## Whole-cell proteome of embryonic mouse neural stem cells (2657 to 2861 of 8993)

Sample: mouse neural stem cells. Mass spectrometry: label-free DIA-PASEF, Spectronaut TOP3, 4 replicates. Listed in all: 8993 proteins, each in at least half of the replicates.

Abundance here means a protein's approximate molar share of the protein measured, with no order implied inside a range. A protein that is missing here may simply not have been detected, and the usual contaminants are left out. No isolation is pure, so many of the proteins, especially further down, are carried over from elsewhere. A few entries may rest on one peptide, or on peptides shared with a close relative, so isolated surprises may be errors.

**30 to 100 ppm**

| Symbol | Protein name | Annotated in |
| --- | --- | --- |
| Acsm5 | Acyl-coenzyme A synthetase ACSM5, mitochondrial | mitochondrion |
| Acyp1 | Acylphosphatase-1 |  |
| Agrn | Agrin | synapse and cell membrane |
| Amfr | E3 ubiquitin-protein ligase AMFR | endoplasmic reticulum |
| Appl1 | DCC-interacting protein 13-alpha | early endosome membrane and nucleus |
| Armc8 | Armadillo repeat-containing protein 8 | nucleus and cytoplasm |
| Arrb2 | Beta-arrestin-2 | cytoplasm and nucleus |
| Atrx | Transcriptional regulator ATRX | nucleus and chromosome |
| Bpgm | Bisphosphoglycerate mutase |  |
| Bpnt1 | 3'(2'),5'-bisphosphate nucleotidase 1 |  |
| Brk1 | Protein BRICK1 | cytoplasm and cytoskeleton |
| Bud13 | BUD13 homolog | nucleus |
| Ca14 | Carbonic anhydrase 14 | membrane |
| Camsap2 | Calmodulin-regulated spectrin-associated protein 2 | cytoplasm and cytoskeleton |
| Carnmt1 | Carnosine N-methyltransferase | cytoplasm and cytosol |
| Ccdc47 | PAT complex subunit CCDC47 | endoplasmic reticulum and rough endoplasmic reticulum membrane |
| Ccdc93 | Coiled-coil domain-containing protein 93 | early endosome |
| Cd99 | CD99 antigen | membrane |
| Cdipt | CDP-diacylglycerol--inositol 3-phosphatidyltransferase | endoplasmic reticulum and cell membrane |
| Cdk5 | Cyclin-dependent kinase 5 | nucleus and cytoplasm |
| Cdk7 | Cyclin-dependent kinase 7 | nucleus and cytoplasm |
| Cdkal1 | Threonylcarbamoyladenosine tRNA methylthiotransferase | endoplasmic reticulum |
| Cep43 | Centrosomal protein 43 | cytoplasm and cytoskeleton |
| Cetn2 | Centrin-2 | cytoplasm and cytoskeleton |
| Cfap20 | Cilia- and flagella-associated protein 20 | nucleus and cytoplasm |
| Chaf1b | Chromatin assembly factor 1 subunit B | nucleus and cytoplasm |
| Champ1 | Chromosome alignment-maintaining phosphoprotein 1 | nucleus and chromosome |
| Ckm | Creatine kinase M-type | cytoplasm |
| Clptm1 | Putative lipid scramblase CLPTM1 | membrane |
| Clstn1 | Calsyntenin-1 | postsynaptic cell membrane and endoplasmic reticulum |
| Cnot11 | CCR4-NOT transcription complex subunit 11 | cytoplasm and nucleus |
| Commd2 | COMM domain-containing protein 2 | cytoplasm |
| Cox7b | Cytochrome c oxidase subunit 7B, mitochondrial | mitochondrion |
| Ctdp1 | RNA polymerase II subunit A C-terminal domain phosphatase | nucleus and cytoplasm |
| Cybc1 | Cytochrome b-245 chaperone 1 | endoplasmic reticulum |
| Czib | CXXC motif containing zinc binding protein |  |
| Dchs1 | Protocadherin-16 | cell membrane |
| Ddx41 | Probable ATP-dependent RNA helicase DDX41 | nucleus and cytoplasm |
| Ddx51 | ATP-dependent RNA helicase DDX51 | nucleus and nucleolus |
| Dennd6a | Protein DENND6A | recycling endosome and cytoplasm |
| Dicer1 | Endoribonuclease Dicer | cytoplasm |
| Dnajb6 | DnaJ homolog subfamily B member 6 | cytoplasm and perinuclear region |
| Dock11 | Dedicator of cytokinesis protein 11 |  |
| Dvl3 | Segment polarity protein dishevelled homolog DVL-3 | cytoplasm |
| Eci2 | Enoyl-CoA delta isomerase 2 | mitochondrion and peroxisome |
| Eif1 | Eukaryotic translation initiation factor 1 | cytoplasm |
| Eif4a2 | Eukaryotic initiation factor 4A-II |  |
| Elp6 | Elongator complex protein 6 | cytoplasm and nucleus |
| Emc6 | ER membrane protein complex subunit 6 | endoplasmic reticulum |
| Ercc2 | General transcription and DNA repair factor IIH helicase subunit XPD | nucleus and cytoplasm |
| Exoc8 | Exocyst complex component 8 | cytoplasm and perinuclear region |
| Fan1 | Fanconi-associated nuclease 1 | nucleus |
| Fanci | Fanconi anemia group I protein homolog | nucleus and cytoplasm |
| Fez1 | Fasciculation and elongation protein zeta-1 | cytoplasm and cytoskeleton |
| Fgfr3 | Fibroblast growth factor receptor 3 | cell membrane and cytoplasmic vesicle |
| Fmnl2 | Formin-like protein 2 |  |
| Frmd4a | FERM domain-containing protein 4A | cytoplasm and cytoskeleton |
| Ftsj3 | pre-rRNA 2'-O-ribose RNA methyltransferase FTSJ3 | nucleus and nucleolus |
| Get1 | Guided entry of tail-anchored proteins factor 1 | endoplasmic reticulum |
| Gid8 | Glucose-induced degradation protein 8 homolog | cytoplasm and nucleus |
| Gli3 | Transcriptional activator GLI3 | nucleus and cytoplasm |
| Gns | N-acetylglucosamine-6-sulfatase | lysosome |
| Gpd1 | Glycerol-3-phosphate dehydrogenase [NAD(+)], cytoplasmic | cytoplasm |
| Grcc10 | Protein C10 | cytoplasm |
| Gstm1 | Glutathione S-transferase Mu 1 | cytoplasm |
| Gys1 | Glycogen [starch] synthase, muscle |  |
| Haus4 | HAUS augmin-like complex subunit 4 | cytoplasm and cytoskeleton |
| Hccs | Holocytochrome c-type synthase | mitochondrion and membrane |
| Hdhd2 | Haloacid dehalogenase-like hydrolase domain-containing protein 2 |  |
| Hexim1 | Protein HEXIM1 | nucleus and cytoplasm |
| Hmcn1 | Hemicentin-1 | secreted and extracellular space |
| Hmga1 | High mobility group protein HMG-I/HMG-Y | nucleus and chromosome |
| Hmgcl | Hydroxymethylglutaryl-CoA lyase, mitochondrial | mitochondrion and peroxisome |
| Homer3 | Homer protein homolog 3 | cytoplasm and postsynaptic density |
| Htra2 | Serine protease HTRA2, mitochondrial | mitochondrion |
| Ints14 | Integrator complex subunit 14 | nucleus |
| Ints5 | Integrator complex subunit 5 | nucleus and cytoplasm |
| Itch | E3 ubiquitin-protein ligase Itchy | cell membrane and cytoplasm |
| Jagn1 | Protein jagunal homolog 1 | endoplasmic reticulum |
| Jpt1 | Jupiter microtubule associated homolog 1 | nucleus and cytoplasm |
| Kbtbd11 | Kelch repeat and BTB domain-containing protein 11 |  |
| Kct2 | Keratinocyte-associated transmembrane protein 2 | membrane |
| Khdc4 | KH homology domain-containing protein 4 | nucleus and cytoplasm |
| Khdrbs3 | KH domain-containing, RNA-binding, signal transduction-associated protein 3 | nucleus |
| Klc4 | Kinesin light chain 4 | cytoplasm and cytoskeleton |
| Knop1 | Lysine-rich nucleolar protein 1 | nucleus and nucleolus |
| Lclat1 | Lysocardiolipin acyltransferase 1 | endoplasmic reticulum |
| Ldah | Lipid droplet-associated hydrolase | lipid droplet and endoplasmic reticulum |
| Lhx2 | LIM/homeobox protein Lhx2 | nucleus |
| Lrrn1 | Leucine-rich repeat neuronal protein 1 | membrane |
| M6pr | Cation-dependent mannose-6-phosphate receptor | lysosome |
| Mak16 | Protein MAK16 homolog | nucleus and nucleolus |
| Mapk11 | Mitogen-activated protein kinase 11 | cytoplasm and nucleus |
| Mapk14 | Mitogen-activated protein kinase 14 | cytoplasm and nucleus |
| Med21 | Mediator of RNA polymerase II transcription subunit 21 | nucleus |
| Med22 | Mediator of RNA polymerase II transcription subunit 22 | nucleus |
| Med23 | Mediator of RNA polymerase II transcription subunit 23 | nucleus |
| Mkln1 | Muskelin | cytoplasm and cytosol |
| Mpp2 | MAGUK p55 subfamily member 2 | cell projection and dendrite |
| Mprip | Myosin phosphatase Rho-interacting protein | cytoplasm and cytoskeleton |
| Mre11 | Double-strand break repair protein MRE11 | nucleus and chromosome |
| Mrpl11 | Large ribosomal subunit protein uL11m | mitochondrion |
| Mrpl38 | Large ribosomal subunit protein mL38 | mitochondrion |
| Mrpl40 | Large ribosomal subunit protein mL40 | mitochondrion |
| Mrpl47 | Large ribosomal subunit protein uL29m | mitochondrion |
| Mrps18b | Small ribosomal subunit protein mS40 | mitochondrion |
| Mrps9 | Small ribosomal subunit protein uS9m | mitochondrion |
| Msto1 | Protein misato homolog 1 | mitochondrion and cytoplasm |
| mt-Co3 | Cytochrome c oxidase subunit 3 | mitochondrion |
| Naa20 | N-alpha-acetyltransferase 20 | cytoplasm and nucleus |
| Nacc1 | Nucleus accumbens-associated protein 1 | nucleus and cytoplasm |
| Nav1 | Neuron navigator 1 | cytoplasm and cytoskeleton |
| Ncor2 | Nuclear receptor corepressor 2 | nucleus |
| Ncs1 | Neuronal calcium sensor 1 | Golgi and postsynaptic density |
| Ndufb2 | NADH dehydrogenase [ubiquinone] 1 beta subcomplex subunit 2, mitochondrial | mitochondrion |
| Ndufs8 | NADH dehydrogenase [ubiquinone] iron-sulfur protein 8, mitochondrial | mitochondrion |
| Nemf | Ribosome quality control complex subunit NEMF | cytoplasm and cytosol |
| Nif3l1 | NIF3-like protein 1 | cytoplasm and nucleus |
| Nln | Neurolysin, mitochondrial | mitochondrion and cytoplasm |
| Nufip2 | FMR1-interacting protein NUFIP2 | nucleus and cytoplasm |
| Nup43 | Nucleoporin Nup43 | chromosome and centromere |
| Otud6b | Deubiquitinase OTUD6B |  |
| Pard3 | Partitioning defective 3 homolog | cytoplasm and endomembrane system |
| Parg | Poly(ADP-ribose) glycohydrolase | nucleus |
| Parp2 | Poly [ADP-ribose] polymerase 2 | nucleus and chromosome |
| Paxbp1 | PAX3- and PAX7-binding protein 1 | nucleus |
| Pc | Pyruvate carboxylase, mitochondrial | mitochondrion |
| Pcca | Propionyl-CoA carboxylase alpha chain, mitochondrial | mitochondrion |
| PcgF3 | Polycomb group RING finger protein 3 | nucleus and nucleoplasm |
| Pex14 | Peroxisomal membrane protein PEX14 | peroxisome |
| Phf5a | PHD finger-like domain-containing protein 5A | nucleus |
| Pik3r4 | Phosphoinositide 3-kinase regulatory subunit 4 | late endosome and cytoplasmic vesicle |
| Pip4p2 | Type 2 phosphatidylinositol 4,5-bisphosphate 4-phosphatase | late endosome membrane and lysosome |
| Pmf1 | Polyamine-modulated factor 1 | nucleus and chromosome |
| Pnn | Pinin | nucleus and cell junction |
| Polr2d | DNA-directed RNA polymerase II subunit RPB4 | nucleus |
| Psmg2 | Proteasome assembly chaperone 2 | nucleus |
| Ptpn1 | Tyrosine-protein phosphatase non-receptor type 1 | endoplasmic reticulum |
| Ptpn23 | Tyrosine-protein phosphatase non-receptor type 23 | nucleus and cytoplasm |
| Rab8a | Ras-related protein Rab-8A | cell membrane and Golgi |
| Raf1 | RAF proto-oncogene serine/threonine-protein kinase | cytoplasm and cell membrane |
| Rbmxl1 | RNA binding motif protein, X-linked-like-1 | nucleus |
| Rcc1 | Regulator of chromosome condensation | nucleus and chromosome |
| Retreg3 | Reticulophagy regulator 3 | endoplasmic reticulum |
| Rhot2 | Mitochondrial Rho GTPase 2 | mitochondrion |
| Rnf126 | E3 ubiquitin-protein ligase RNF126 | cytoplasm and nucleus |
| Rpp40 | Ribonuclease P protein subunit p40 | nucleus and nucleolus |
| S100a11 | Protein S100-A11 | cytoplasm and nucleus |
| Saal1 | Protein SAAL1 | nucleus |
| Sbno1 | Protein strawberry notch homolog 1 | nucleus |
| Scd2 | Stearoyl-CoA desaturase 2 | endoplasmic reticulum and microsome membrane |
| Sec16a | Protein transport protein Sec16A | endoplasmic reticulum and Golgi |
| Selenon | Selenoprotein N | endoplasmic reticulum |
| Sfswap | Splicing factor, suppressor of white-apricot homolog | nucleus |
| Sh3bgrl | Adapter Sh3bgrl | cytoplasm and cytosol |
| Sirt2 | NAD-dependent protein deacetylase sirtuin-2 | nucleus and cytoplasm |
| Slk | STE20-like serine/threonine-protein kinase | cytoplasm |
| Smad2 | Mothers against decapentaplegic homolog 2 | cytoplasm and nucleus |
| Smap2 | Stromal membrane-associated protein 2 | cytoplasm |
| Smg1 | Serine/threonine-protein kinase SMG1 | nucleus and cytoplasm |
| Snx29 | Sorting nexin-29 |  |
| Sod1 | Superoxide dismutase [Cu-Zn] | cytoplasm and nucleus |
| Sord | Sorbitol dehydrogenase | mitochondrion and cell projection |
| Sox5 | Transcription factor SOX-5 | nucleus |
| Specc1l | Cytospin-A | cytoplasm and cytoskeleton |
| Spidr | DNA repair-scaffolding protein | nucleus |
| Stam2 | Signal transducing adapter molecule 2 | cytoplasm and early endosome membrane |
| Sumo1 | Small ubiquitin-related modifier 1 | nucleus and cytoplasm |
| Sun2 | SUN domain-containing protein 2 | nucleus and endosome membrane |
| Taf7 | Transcription initiation factor TFIID subunit 7 | nucleus |
| Tars3 | Threonine--tRNA ligase 2, cytoplasmic | cytoplasm and nucleus |
| Tbc1d17 | TBC1 domain family member 17 | cytoplasmic vesicle and autophagosome |
| Tbcc | Tubulin-specific chaperone C | cytoplasm |
| Tbl3 | Transducin beta-like protein 3 | nucleus and nucleolus |
| Tbrg4 | FAST kinase domain-containing protein 4 | mitochondrion |
| Tcaf1 | TRPM8 channel-associated factor 1 | cell membrane |
| Thtpa | Thiamine-triphosphatase | cytoplasm |
| Tm4sf4 | Transmembrane 4 L6 family member 4 | membrane |
| Tma16 | Translation machinery-associated protein 16 | nucleus |
| Tmem109 | Voltage-gated monoatomic cation channel TMEM109 | nucleus and endoplasmic reticulum |
| Topbp1 | DNA topoisomerase 2-binding protein 1 | nucleus and chromosome |
| Tor1aip1 | Torsin-1A-interacting protein 1 | nucleus |
| Tox4 | TOX high mobility group box family member 4 | nucleus and chromosome |
| Trim2 | Tripartite motif-containing protein 2 | cytoplasm |
| Trmt1l | tRNA (guanine(27)-N(2))-dimethyltransferase | nucleus and nucleolus |
| Ttc3 | E3 ubiquitin-protein ligase TTC3 | nucleus and cytoplasm |
| Ttc4 | Tetratricopeptide repeat protein 4 | nucleus and nucleoplasm |
| Txndc17 | Thioredoxin domain-containing protein 17 | cytoplasm |
| Ubxn4 | UBX domain-containing protein 4 | endoplasmic reticulum and nucleus |
| Utp14a | U3 small nucleolar RNA-associated protein 14 homolog A | nucleus and nucleolus |
| Utp18 | U3 small nucleolar RNA-associated protein 18 homolog | nucleus and nucleolus |
| Vcpip1 | Deubiquitinating protein VCPIP1 | nucleus and cytoplasm |
| Vkorc1 | Vitamin K epoxide reductase complex subunit 1 | endoplasmic reticulum |
| Vps11 | Vacuolar protein sorting-associated protein 11 homolog | late endosome membrane and lysosome |
| Vps25 | Vacuolar protein-sorting-associated protein 25 | cytoplasm and endosome membrane |
| Vps36 | Vacuolar protein-sorting-associated protein 36 | cytoplasm and endosome |
| Vps37b | Vacuolar protein sorting-associated protein 37B | late endosome membrane |
| Vti1b | Vesicle transport through interaction with t-SNAREs homolog 1B | early endosome membrane and late endosome membrane |
| Wasf1 | Actin-binding protein WASF1 | cytoplasm and cytoskeleton |
| Wbp2 | WW domain-binding protein 2 | cytoplasm and nucleus |
| Yif1b | Protein YIF1B | endoplasmic reticulum and Golgi |
| Zmat2 | Zinc finger matrin-type protein 2 | nucleus |
| Zmpste24 | CAAX prenyl protease 1 homolog | endoplasmic reticulum and nucleus |
| Znf622 | Cytoplasmic 60S subunit biogenesis factor ZNF622 | cytoplasm and nucleus |
| Zw10 | Centromere/kinetochore protein zw10 homolog | cytoplasm and endoplasmic reticulum |